# Protein content of pooled human blood plasma digested without depletion or enrichment [1-406 of 1220]

Pooled human blood plasma was diluted, denatured in deoxycholate, reduced, alkylated and digested with Lys-C and trypsin without removing any abundant proteins. The peptides were measured by data-independent acquisition (diaPASEF) on a timsTOF Pro 2 instrument. This direct 'neat plasma' workflow served as the baseline in a comparison of plasma proteomics workflows, and it is known to be dominated by a small number of very abundant proteins.

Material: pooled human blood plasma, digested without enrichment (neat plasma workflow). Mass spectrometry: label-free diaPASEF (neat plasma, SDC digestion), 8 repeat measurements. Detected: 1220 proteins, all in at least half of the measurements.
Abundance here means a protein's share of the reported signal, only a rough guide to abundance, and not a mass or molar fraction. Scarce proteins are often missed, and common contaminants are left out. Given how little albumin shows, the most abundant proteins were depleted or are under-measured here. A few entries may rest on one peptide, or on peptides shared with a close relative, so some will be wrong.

symbol	name	abundance (%)	found_in
ALB	Albumin	3.9	8/8
SERPINA1	Alpha-1-antitrypsin	3.2	8/8
HP	Haptoglobin	3	8/8
C3	Complement C3	2.9	8/8
TF	Serotransferrin	2.2	8/8
APOA1	Apolipoprotein A-I	2.2	8/8
CFH	Complement factor H	2.1	8/8
FGA	Fibrinogen alpha chain	2.1	8/8
APOA2	Apolipoprotein A-II	2	8/8
HPX	Hemopexin	1.9	8/8
A2M	Alpha-2-macroglobulin	1.9	8/8
C4A	Complement C4-A	1.6	8/8
IGLL5	Immunoglobulin lambda-like polypeptide 5	1.4	8/8
HBB	Hemoglobin subunit beta	1.4	8/8
FGB	Fibrinogen beta chain	1.3	8/8
GC	Vitamin D-binding protein	1.1	8/8
KNG1	Kininogen-1	1.1	8/8
APOA4	Apolipoprotein A-IV	1.1	8/8
ORM1	Alpha-1-acid glycoprotein 1	1.1	8/8
FGG	Fibrinogen gamma chain	0.99	8/8
AMBP	Protein AMBP	0.98	8/8
SERPING1	Plasma protease C1 inhibitor	0.97	8/8
PLG	Plasminogen	0.92	8/8
ITIH4	Inter-alpha-trypsin inhibitor heavy chain H4	0.87	8/8
SERPINA3	Alpha-1-antichymotrypsin	0.87	8/8
APOH	Beta-2-glycoprotein 1	0.82	8/8
IGHV1-69	Immunoglobulin heavy variable 1-69	0.81	8/8
C4BPA	C4b-binding protein alpha chain	0.81	8/8
IGHV3-33	Immunoglobulin heavy variable 3-33	0.81	8/8
SAA4	Serum amyloid A-4 protein	0.81	8/8
APOB	Apolipoprotein B-100	0.79	8/8
SERPINC1	Antithrombin-III	0.77	8/8
ITIH2	Inter-alpha-trypsin inhibitor heavy chain H2	0.75	8/8
AHSG	Alpha-2-HS-glycoprotein	0.73	8/8
GSN	Gelsolin	0.72	8/8
JCHAIN	Immunoglobulin J chain	0.69	8/8
HRG	Histidine-rich glycoprotein	0.69	8/8
ITIH1	Inter-alpha-trypsin inhibitor heavy chain H1	0.67	8/8
ORM2	Alpha-1-acid glycoprotein 2	0.64	8/8
SERPINF2	Alpha-2-antiplasmin	0.63	8/8
CFB	Complement factor B	0.62	8/8
CP	Ceruloplasmin	0.6	8/8
CLU	Clusterin	0.6	8/8
A1BG	Alpha-1B-glycoprotein	0.58	8/8
VTN	Vitronectin	0.58	8/8
TTR	Transthyretin	0.56	8/8
F2	Prothrombin	0.55	8/8
IGKV1-12/IGKV1D-12	Immunoglobulin kappa variable 1-12	0.54	8/8
IGHV3-7	Immunoglobulin heavy variable 3-7	0.52	8/8
C9	Complement component C9	0.52	8/8
CASP7	Caspase-7	0.51	8/8
AGT	Angiotensinogen	0.51	8/8
IGLV1-47	Immunoglobulin lambda variable 1-47	0.48	8/8
HBA1	Hemoglobin subunit alpha	0.47	8/8
SERPIND1	Heparin cofactor 2	0.46	8/8
DMRT2	Doublesex- and mab-3-related transcription factor 2	0.46	8/8
APOE	Apolipoprotein E	0.44	8/8
RBP4	Retinol-binding protein 4	0.42	8/8
AZGP1	Zinc-alpha-2-glycoprotein	0.42	8/8
FAM204A	Protein FAM204A	0.41	8/8
APOC3	Apolipoprotein C-III	0.4	8/8
APOC1	Apolipoprotein C-I	0.38	8/8
IGKV3-20	Immunoglobulin kappa variable 3-20	0.37	8/8
F12	Coagulation factor XII	0.36	8/8
IGLV1-51	Immunoglobulin lambda variable 1-51	0.34	8/8
HPR	Haptoglobin-related protein	0.34	8/8
CFHR2	Complement factor H-related protein 2	0.33	8/8
ARSB	Arylsulfatase B	0.33	8/8
AFM	Afamin	0.33	8/8
IGHV5-10-1	Immunoglobulin heavy variable 5-10-1	0.33	8/8
IGHV3-23	Immunoglobulin heavy variable 3-23	0.33	8/8
APOD	Apolipoprotein D	0.32	8/8
C4B	Complement C4-B	0.32	8/8
APOC2	Apolipoprotein C-II	0.31	8/8
NEK9	Serine/threonine-protein kinase Nek9	0.3	8/8
IGLV8-61	Immunoglobulin lambda variable 8-61	0.29	8/8
CD5L	CD5 antigen-like	0.27	8/8
IGHV4-38-2	Immunoglobulin heavy variable 4-38-2	0.27	8/8
IGLV3-25	Immunoglobulin lambda variable 3-25	0.27	8/8
C5	Complement C5	0.26	8/8
IGLV3-9	Immunoglobulin lambda variable 3-9	0.26	8/8
PON1	Serum paraoxonase/arylesterase 1	0.26	8/8
ACTB	Actin, cytoplasmic 1	0.26	8/8
IGLV1-40	Immunoglobulin lambda variable 1-40	0.25	8/8
IGHV4-28	Immunoglobulin heavy variable 4-28	0.24	8/8
IGKV3D-7	Immunoglobulin kappa variable 3D-7	0.23	8/8
C1R	Complement C1r subcomponent	0.23	8/8
IGLV7-46	Immunoglobulin lambda variable 7-46	0.22	8/8
SERPINF1	Pigment epithelium-derived factor	0.22	8/8
IGKV1-17	Immunoglobulin kappa variable 1-17	0.22	8/8
IGKV3D-11/IGKV3-11	Immunoglobulin kappa variable 3D-11	0.22	8/8
CECR2	Chromatin remodeling regulator CECR2	0.22	7/8
KLKB1	Plasma kallikrein	0.22	8/8
IGHV6-1	Immunoglobulin heavy variable 6-1	0.22	8/8
SERPINA6	Corticosteroid-binding globulin	0.21	8/8
APOL1	Apolipoprotein L1	0.2	8/8
CALM2	Calmodulin-2	0.2	8/8
SAA1	Serum amyloid A-1 protein	0.2	8/8
C8B	Complement component C8 beta chain	0.19	8/8
USP24	Ubiquitin carboxyl-terminal hydrolase 24	0.19	8/8
FN1	Fibronectin	0.19	8/8
CPN2	Carboxypeptidase N subunit 2	0.19	8/8
PGLYRP2	N-acetylmuramoyl-L-alanine amidase	0.18	8/8
IGHV5-51	Immunoglobulin heavy variable 5-51	0.18	8/8
APOM	Apolipoprotein M	0.18	8/8
IGHV3-35	Probable non-functional immunoglobulin heavy variable 3-35	0.18	8/8
FCN3	Ficolin-3	0.17	8/8
IGKV3D-20	Immunoglobulin kappa variable 3D-20	0.17	8/8
IGLV4-69	Immunoglobulin lambda variable 4-69	0.17	8/8
C1QB	Complement C1q subcomponent subunit B	0.17	8/8
TRIO	Triple functional domain protein	0.17	8/8
IGKV1D-39	Immunoglobulin kappa variable 1D-39	0.17	8/8
SELENOP	Selenoprotein P	0.17	8/8
PROS1	Vitamin K-dependent protein S	0.17	8/8
ITIH3	Inter-alpha-trypsin inhibitor heavy chain H3	0.17	8/8
C7	Complement component C7	0.17	8/8
C2	Complement C2	0.16	8/8
C1S	Complement C1s subcomponent	0.16	8/8
CFI	Complement factor I	0.16	8/8
SERPINA4	Kallistatin	0.16	8/8
IGKV4-1	Immunoglobulin kappa variable 4-1	0.16	8/8
CFHR1	Complement factor H-related protein 1	0.15	8/8
IGFALS	Insulin-like growth factor-binding protein complex acid labile subunit	0.15	8/8
IGKV1-5	Immunoglobulin kappa variable 1-5	0.15	8/8
IGHV3-49	Immunoglobulin heavy variable 3-49	0.14	8/8
PPBP	Platelet basic protein	0.14	8/8
SRCAP	Helicase SRCAP	0.14	8/8
LRG1	Leucine-rich alpha-2-glycoprotein	0.13	8/8
IGHV4-4	Immunoglobulin heavy variable 4-4	0.13	8/8
IGHV3-73	Immunoglobulin heavy variable 3-73	0.13	8/8
ACP2	Lysosomal acid phosphatase	0.13	7/8
IGKV2D-29	Immunoglobulin kappa variable 2D-29	0.13	8/8
SLC27A2	Long-chain fatty acid transport protein 2	0.13	8/8
C6	Complement component C6	0.12	8/8
IGHV3-13	Immunoglobulin heavy variable 3-13	0.12	8/8
CPB2	Carboxypeptidase B2	0.12	8/8
F10	Coagulation factor X	0.12	8/8
PFN1	Profilin-1	0.12	8/8
IGLV3-19	Immunoglobulin lambda variable 3-19	0.12	8/8
CDC5L	Cell division cycle 5-like protein	0.12	8/8
MYH10	Myosin-10	0.11	8/8
IGLV2-14	Immunoglobulin lambda variable 2-14	0.11	8/8
LUM	Lumican	0.11	8/8
LBP	Lipopolysaccharide-binding protein	0.11	8/8
C8A	Complement component C8 alpha chain	0.11	8/8
PPP2R5C	Serine/threonine-protein phosphatase 2A 56 kDa regulatory subunit gamma isoform	0.11	8/8
C8G	Complement component C8 gamma chain	0.11	8/8
C1QA	Complement C1q subcomponent subunit A	0.11	8/8
C1QC	Complement C1q subcomponent subunit C	0.11	8/8
FBLN1	Fibulin-1	0.11	8/8
IGLV1-36	Immunoglobulin lambda variable 1-36	0.11	8/8
CLEC3B	Tetranectin	0.1	8/8
CFHR5	Complement factor H-related protein 5	0.1	8/8
IGHV3-15	Immunoglobulin heavy variable 3-15	0.1	8/8
HBD	Hemoglobin subunit delta	0.099	8/8
LPA	Apolipoprotein(a)	0.097	8/8
F13B	Coagulation factor XIII B chain	0.095	8/8
C4BPB	C4b-binding protein beta chain	0.094	8/8
APOC4	Apolipoprotein C-IV	0.093	8/8
IGLV2-18	Immunoglobulin lambda variable 2-18	0.091	8/8
HABP4	Intracellular hyaluronan-binding protein 4	0.09	5/8
C18orf63	Uncharacterized protein C18orf63	0.089	8/8
IGFBP3	Insulin-like growth factor-binding protein 3	0.088	8/8
IGHV3-64D	Immunoglobulin heavy variable 3-64D	0.086	8/8
CRP	C-reactive protein	0.086	8/8
PDZD7	PDZ domain-containing protein 7	0.086	8/8
PF4	Platelet factor 4	0.086	8/8
IGKV1D-13	Immunoglobulin kappa variable 1D-13	0.081	8/8
IGHV1-46	Immunoglobulin heavy variable 1-46	0.08	8/8
CPN1	Carboxypeptidase N catalytic chain	0.079	8/8
SAA2	Serum amyloid A-2 protein	0.078	8/8
IGKV1-8	Immunoglobulin kappa variable 1-8	0.076	8/8
HABP2	Factor VII-activating protease	0.074	8/8
IGKV1-33	Immunoglobulin kappa variable 1-33	0.073	8/8
GPX3	Glutathione peroxidase 3	0.073	8/8
IGLV2-11	Immunoglobulin lambda variable 2-11	0.072	8/8
PZP	Pregnancy zone protein	0.072	8/8
IGLV3-10	Immunoglobulin lambda variable 3-10	0.072	8/8
F9	Coagulation factor IX	0.071	8/8
EIF5	Eukaryotic translation initiation factor 5	0.071	7/8
F13A1	Coagulation factor XIII A chain	0.069	8/8
IGKV3D-15	Immunoglobulin kappa variable 3D-15	0.069	8/8
IGHV3-9	Immunoglobulin heavy variable 3-9	0.068	8/8
IGLV9-49	Immunoglobulin lambda variable 9-49	0.066	8/8
IGLL1	Immunoglobulin lambda-like polypeptide 1	0.066	8/8
SERPINA5	Plasma serine protease inhibitor	0.065	8/8
IGHV2-26	Immunoglobulin heavy variable 2-26	0.063	8/8
CFP	Properdin	0.062	8/8
UPF2	Regulator of nonsense transcripts 2	0.061	8/8
IGHV2-70D	Immunoglobulin heavy variable 2-70D	0.061	8/8
CARD9	Caspase recruitment domain-containing protein 9	0.06	8/8
GPLD1	Phosphatidylinositol-glycan-specific phospholipase D	0.06	8/8
PLTP	Phospholipid transfer protein	0.059	8/8
C1RL	Complement C1r subcomponent-like protein	0.059	8/8
CNNM2	Metal transporter CNNM2	0.059	8/8
MASP2	Mannan-binding lectin serine protease 2	0.059	8/8
CFD	Complement factor D	0.058	8/8
IGKV2D-40	Immunoglobulin kappa variable 2D-40	0.057	8/8
EFEMP1	EGF-containing fibulin-like extracellular matrix protein 1	0.057	8/8
SAMD4B	Protein Smaug homolog 2	0.057	7/8
F5	Coagulation factor V	0.056	8/8
CD14	Monocyte differentiation antigen CD14	0.054	8/8
ST3GAL6	Type 2 lactosamine alpha-2,3-sialyltransferase	0.054	8/8
IGLV10-54	Immunoglobulin lambda variable 10-54	0.053	8/8
MST1	Hepatocyte growth factor-like protein	0.053	8/8
F11	Coagulation factor XI	0.052	8/8
ACTA1	Actin, alpha skeletal muscle	0.052	8/8
IGLV4-60	Immunoglobulin lambda variable 4-60	0.052	8/8
IGKV6D-21/IGKV6D-41	Immunoglobulin kappa variable 6D-21	0.052	8/8
CST3	Cystatin-C	0.051	8/8
ADIPOQ	Adiponectin	0.051	8/8
IGHV1-2	Immunoglobulin heavy variable 1-2	0.051	8/8
IGHV3-38	Probable non-functional immunoglobulin heavy variable 3-38	0.051	8/8
TAGLN2	Transgelin-2	0.05	8/8
IGHV1-18	Immunoglobulin heavy variable 1-18	0.05	8/8
IGLV2-23	Immunoglobulin lambda variable 2-23	0.05	8/8
IGKV2D-24/IGKV2-24	Probable non-functional immunoglobulin kappa variable 2D-24	0.049	8/8
YWHAZ	14-3-3 protein zeta/delta	0.049	8/8
FETUB	Fetuin-B	0.049	8/8
LCAT	Phosphatidylcholine-sterol acyltransferase	0.049	8/8
SHROOM3	Protein Shroom3	0.049	8/8
LCA5L	Lebercilin-like protein	0.049	8/8
TLN1	Talin-1	0.048	8/8
TNIP1	TNFAIP3-interacting protein 1	0.048	8/8
HGFAC	Hepatocyte growth factor activator serine protease	0.048	8/8
SERPINA10	Protein Z-dependent protease inhibitor	0.048	8/8
IGLV3-16	Immunoglobulin lambda variable 3-16	0.047	8/8
PRG4	Proteoglycan 4	0.047	8/8
SERPINA7	Thyroxine-binding globulin	0.047	8/8
ATRN	Attractin	0.044	8/8
BTD	Biotinidase	0.044	8/8
PROC	Vitamin K-dependent protein C	0.044	8/8
CA1	Carbonic anhydrase 1	0.043	8/8
FCGBP	IgGFc-binding protein	0.043	8/8
CDH1	Cadherin-1	0.043	8/8
IGHV3-64	Immunoglobulin heavy variable 3-64	0.043	8/8
APOF	Apolipoprotein F	0.042	8/8
TMSB4X	Thymosin beta-4	0.041	8/8
IGKV2-28	Immunoglobulin kappa variable 2-28	0.041	8/8
ECM1	Extracellular matrix protein 1	0.041	8/8
IGLV2-8	Immunoglobulin lambda variable 2-8	0.041	7/8
VASN	Vasorin	0.041	8/8
PNPLA8	Calcium-independent phospholipase A2-gamma	0.04	8/8
CFHR3	Complement factor H-related protein 3	0.039	8/8
CHST9	Carbohydrate sulfotransferase 9	0.039	8/8
MAPRE1	Microtubule-associated protein RP/EB family member 1	0.039	8/8
PTGDS	Prostaglandin-H2 D-isomerase	0.038	8/8
LGALS3BP	Galectin-3-binding protein	0.038	8/8
IGHV2-5	Immunoglobulin heavy variable 2-5	0.037	8/8
CD9	CD9 antigen	0.037	8/8
B2M	Beta-2-microglobulin	0.036	8/8
PA2G4	Proliferation-associated protein 2G4	0.035	7/8
APCS	Serum amyloid P-component	0.035	8/8
GAPDH	Glyceraldehyde-3-phosphate dehydrogenase	0.034	8/8
MPO	Myeloperoxidase	0.033	7/8
ABCB9	ABC-type oligopeptide transporter ABCB9	0.033	8/8
CRTAC1	Cartilage acidic protein 1	0.033	8/8
HEBP1	Heme-binding protein 1	0.033	8/8
PKM	Pyruvate kinase PKM	0.032	8/8
RAP1B	Ras-related protein Rap-1b	0.032	8/8
TPM3	Tropomyosin alpha-3 chain	0.032	8/8
SHBG	Sex hormone-binding globulin	0.032	8/8
MASP1	Mannan-binding lectin serine protease 1	0.032	8/8
LYVE1	Lymphatic vessel endothelial hyaluronic acid receptor 1	0.031	8/8
PCSK9	Proprotein convertase subtilisin/kexin type 9	0.031	8/8
ALMS1	Centrosome-associated protein ALMS1	0.031	6/8
INPP5D	Phosphatidylinositol 3,4,5-trisphosphate 5-phosphatase 1	0.03	8/8
IGHV3-38-3	Probable non-functional immunoglobulin heavy variable 3-38-3	0.03	8/8
TBC1D30	TBC1 domain family member 30	0.03	8/8
LYZ	Lysozyme C	0.03	8/8
FERMT3	Fermitin family homolog 3	0.029	8/8
LDHB	L-lactate dehydrogenase B chain	0.028	8/8
FARP1	FERM, ARHGEF and pleckstrin domain-containing protein 1	0.028	5/8
TPM4	Tropomyosin alpha-4 chain	0.028	8/8
TGFBI	Transforming growth factor-beta-induced protein ig-h3	0.028	8/8
IGF2	Insulin-like growth factor 2	0.028	8/8
ADAMDEC1	ADAM DEC1	0.028	8/8
ACSL4	Long-chain-fatty-acid--CoA ligase 4	0.027	6/8
IGHV1-24	Immunoglobulin heavy variable 1-24	0.027	8/8
IGKV6-21	Immunoglobulin kappa variable 6-21	0.027	8/8
VCL	Vinculin	0.027	8/8
DDX11	ATP-dependent DNA helicase DDX11	0.026	8/8
CAMP	Cathelicidin antimicrobial peptide	0.026	8/8
TBXAS1	Thromboxane-A synthase	0.026	4/8
IGLV3-27	Immunoglobulin lambda variable 3-27	0.026	8/8
CRISP3	Cysteine-rich secretory protein 3	0.026	8/8
THBS1	Thrombospondin-1	0.026	8/8
BCHE	Cholinesterase	0.026	8/8
MBL2	Mannose-binding protein C	0.025	8/8
CETP	Cholesteryl ester transfer protein	0.025	8/8
SH3BGRL3	SH3 domain-binding glutamic acid-rich-like protein 3	0.025	8/8
CNDP1	Beta-Ala-His dipeptidase	0.024	8/8
FLNA	Filamin-A	0.024	8/8
RALGAPB	Ral GTPase-activating protein subunit beta	0.024	5/8
IGLV3-21	Immunoglobulin lambda variable 3-21	0.024	8/8
CLCN6	H(+)/Cl(-) exchange transporter 6	0.024	8/8
NCKAP5	Nck-associated protein 5	0.024	8/8
CDH5	Cadherin-5	0.023	8/8
IGHV3-72	Immunoglobulin heavy variable 3-72	0.023	8/8
RBMX	RNA-binding motif protein, X chromosome	0.023	6/8
SPP2	Secreted phosphoprotein 24	0.023	8/8
PLXND1	Plexin-D1	0.023	8/8
ANG	Angiogenin	0.023	8/8
QSOX1	Sulfhydryl oxidase 1	0.023	8/8
ALDOA	Fructose-bisphosphate aldolase A	0.023	8/8
PRDX1	Peroxiredoxin-1	0.023	8/8
AKAP9	A-kinase anchor protein 9	0.023	8/8
IGHV1-45	Immunoglobulin heavy variable 1-45	0.022	8/8
ATXN1	Ataxin-1	0.022	8/8
ENO1	Alpha-enolase	0.022	8/8
TUBA4A	Tubulin alpha-4A chain	0.022	8/8
CEP192	Centrosomal protein of 192 kDa	0.022	5/8
PRDX6	Peroxiredoxin-6	0.021	8/8
CHL1	Neural cell adhesion molecule L1-like protein	0.021	8/8
PROZ	Vitamin K-dependent protein Z	0.021	8/8
IGLV5-39	Immunoglobulin lambda variable 5-39	0.021	8/8
IGHV4-30-2	Immunoglobulin heavy variable 4-30-2	0.021	8/8
IGLV5-45	Immunoglobulin lambda variable 5-45	0.021	8/8
ERCC6	DNA excision repair protein ERCC-6	0.021	8/8
PCOLCE	Procollagen C-endopeptidase enhancer 1	0.02	8/8
SELL	L-selectin	0.02	8/8
CSF1R	Macrophage colony-stimulating factor 1 receptor	0.02	8/8
GP1BA	Platelet glycoprotein Ib alpha chain	0.02	8/8
PCYOX1	Prenylcysteine oxidase 1	0.02	8/8
IGHV3-74	Immunoglobulin heavy variable 3-74	0.02	8/8
ADAMTS13	A disintegrin and metalloproteinase with thrombospondin motifs 13	0.019	8/8
CCDC13	Coiled-coil domain-containing protein 13	0.019	7/8
IL1RAP	Interleukin-1 receptor accessory protein	0.019	8/8
MYRFL	Myelin regulatory factor-like protein	0.019	8/8
FCN2	Ficolin-2	0.019	8/8
RNASE1	Ribonuclease pancreatic	0.019	8/8
MSN	Moesin	0.019	8/8
MANF	Mesencephalic astrocyte-derived neurotrophic factor	0.018	8/8
CFL1	Cofilin-1	0.018	8/8
THBS4	Thrombospondin-4	0.018	8/8
CAP1	Adenylyl cyclase-associated protein 1	0.018	8/8
ACTN1	Alpha-actinin-1	0.018	8/8
IGHV3-43	Immunoglobulin heavy variable 3-43	0.018	8/8
PRDX2	Peroxiredoxin-2	0.017	8/8
CONP15636		0.017	8/8
COMP	Cartilage oligomeric matrix protein	0.017	8/8
TTN	Titin	0.017	7/8
RSU1	Ras suppressor protein 1	0.017	8/8
ARF1	ADP-ribosylation factor 1	0.017	8/8
PPIA	Peptidyl-prolyl cis-trans isomerase A	0.017	8/8
LCP1	Plastin-2	0.017	8/8
PLEK	Pleckstrin	0.017	8/8
REPS1	RalBP1-associated Eps domain-containing protein 1	0.017	6/8
HLA-C	HLA class I histocompatibility antigen, C alpha chain	0.017	8/8
TPM1	Tropomyosin alpha-1 chain	0.016	8/8
ZYX	Zyxin	0.016	8/8
IGHV1-8	Immunoglobulin heavy variable 1-8	0.016	8/8
MAN1A1	Mannosyl-oligosaccharide 1,2-alpha-mannosidase IA	0.016	8/8
LDHA	L-lactate dehydrogenase A chain	0.016	8/8
TUBA1C	Tubulin alpha-1C chain	0.016	8/8
ARID5B	AT-rich interactive domain-containing protein 5B	0.016	8/8
ACAN	Aggrecan core protein	0.016	8/8
UACA	Uveal autoantigen with coiled-coil domains and ankyrin repeats	0.016	8/8
SLC22A9	Organic anion transporter 7	0.016	8/8
TUBB1	Tubulin beta-1 chain	0.016	8/8
CFHR4	Complement factor H-related protein 4	0.016	8/8
LIMA1	LIM domain and actin-binding protein 1	0.016	7/8
CORO1A	Coronin-1A	0.016	8/8
IGKV1D-8	Immunoglobulin kappa variable 1D-8	0.016	5/8
PI16	Peptidase inhibitor 16	0.015	8/8
VWF	von Willebrand factor	0.015	8/8
ITGA2B	Integrin alpha-IIb	0.015	8/8
SLPI	Antileukoproteinase	0.015	6/8
APMAP	Adipocyte plasma membrane-associated protein	0.015	8/8
HSPA8	Heat shock cognate 71 kDa protein	0.015	8/8
TXN	Thioredoxin	0.015	8/8
IGFBP6	Insulin-like growth factor-binding protein 6	0.015	8/8
CAVIN2	Caveolae-associated protein 2	0.015	8/8
GSTO1	Glutathione S-transferase omega-1	0.015	8/8
MYH9	Myosin-9	0.015	8/8
CORO1C	Coronin-1C	0.015	8/8
VRK3	Serine/threonine-protein kinase VRK3	0.015	8/8
IGHV1-3	Immunoglobulin heavy variable 1-3	0.015	8/8
MYO15B	Unconventional myosin-XVB	0.015	8/8
LAMP2	Lysosome-associated membrane glycoprotein 2	0.014	8/8
MYO7B	Unconventional myosin-VIIb	0.014	5/8
IGKV2-30	Immunoglobulin kappa variable 2-30	0.014	5/8
HSPB1	Heat shock protein beta-1	0.014	8/8
LIMS1	LIM and senescent cell antigen-like-containing domain protein 1	0.014	8/8
ILK	Scaffold protein ILK	0.014	8/8
SERPINB1	Leukocyte elastase inhibitor	0.014	8/8
S100A4	Protein S100-A4	0.014	8/8
PROCR	Endothelial protein C receptor	0.014	8/8
TFRC	Transferrin receptor protein 1	0.014	8/8
CD44	CD44 antigen	0.014	8/8
TNXB	Tenascin-X	0.014	8/8
AP3B1	AP-3 complex subunit beta-1	0.014	6/8
GRN	Progranulin	0.014	8/8
IGLV6-57	Immunoglobulin lambda variable 6-57	0.014	8/8
CLIC1	Chloride intracellular channel protein 1	0.014	8/8
RASSF1	Ras association domain-containing protein 1	0.013	6/8
IGHV1-58	Immunoglobulin heavy variable 1-58	0.013	8/8
SPAG6	Sperm-associated antigen 6	0.013	7/8
ZNF746	Zinc finger protein 746	0.013	7/8
S100A9	Protein S100-A9	0.013	8/8
PLXDC2	Plexin domain-containing protein 2	0.013	8/8
RAC1	Ras-related C3 botulinum toxin substrate 1	0.013	8/8
CALR	Calreticulin	0.013	8/8
MACROD1	ADP-ribose glycohydrolase MACROD1	0.013	6/8
GNPTG	N-acetylglucosamine-1-phosphotransferase subunit gamma	0.013	8/8
EHD1	EH domain-containing protein 1	0.013	8/8

The most abundant proteins are the classical high-abundance plasma proteins made mostly by the liver: albumin, alpha-1-antitrypsin, haptoglobin, complement C3, transferrin, fibrinogen chains and apolipoproteins, alongside immunoglobulin chains. Hemoglobin beta and erythrocyte spectrin point to a small contribution from red blood cells. Because no depletion or enrichment was applied, low-abundance and tissue-leakage proteins are sparse, and identifications far down the list rest on weaker evidence. The values are each protein's share of total measured intensity, not absolute concentrations. The eight replicates are technical repeats of one pooled plasma sample, not separate individuals.